Large ribosomal subunit protein uL18 (rplR) in Clostridioides difficile

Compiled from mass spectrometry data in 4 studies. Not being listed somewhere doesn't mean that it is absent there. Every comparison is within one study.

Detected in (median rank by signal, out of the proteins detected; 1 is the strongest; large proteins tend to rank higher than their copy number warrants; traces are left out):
* cultured cells | #75 of 1600 (3 studies, 65 to 100)
* cultured cells (Clostridioides difficile with Agathobacter rectalis) | #96 of 1700 (1 study)

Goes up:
* Clostridioides difficile ATCC 9689 cells grown in RCM medium in a transwell bottom chamber; co-culture with Bifidobacterium longum (separated by transwell membrane, 10 h) vs monoculture: 1.6× (n=4)